Proteins captured with the STXBP5 VAMP-like domain versus GFP alone in human endothelial cells

Human endothelial cells expressed either mEGFP fused to the VAMP-like domain of syntaxin-binding protein 5 (STXBP5, tomosyn) or mEGFP alone, and the tagged proteins were captured on GFP-nanobody beads. This domain resembles the R-SNARE motif of vesicle SNAREs and mediates binding of STXBP5 to syntaxins. STXBP5 regulates release of von Willebrand factor from Weibel-Palade bodies.

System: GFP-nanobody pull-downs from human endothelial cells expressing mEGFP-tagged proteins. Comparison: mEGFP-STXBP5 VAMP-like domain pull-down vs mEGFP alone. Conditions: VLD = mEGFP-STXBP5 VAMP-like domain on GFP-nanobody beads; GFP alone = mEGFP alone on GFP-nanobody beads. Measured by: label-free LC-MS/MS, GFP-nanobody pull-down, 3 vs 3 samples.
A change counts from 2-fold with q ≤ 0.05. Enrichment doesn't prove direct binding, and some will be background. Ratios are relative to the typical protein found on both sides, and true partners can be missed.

Of 2368 proteins tested, 3 were enriched.

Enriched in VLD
gene name,protein id,protein,fold change
STXBP5,Q5T5C0,Syntaxin-binding protein 5,2300x
STX12,Q86Y82,Syntaxin-12,430x
VTI1B,Q9UEU0,Vesicle transport through interaction with t-SNAREs homolog 1B,2.4x

Syntaxin-12 and the SNARE VTI1B are enriched with the domain, which fits its SNARE-binding role.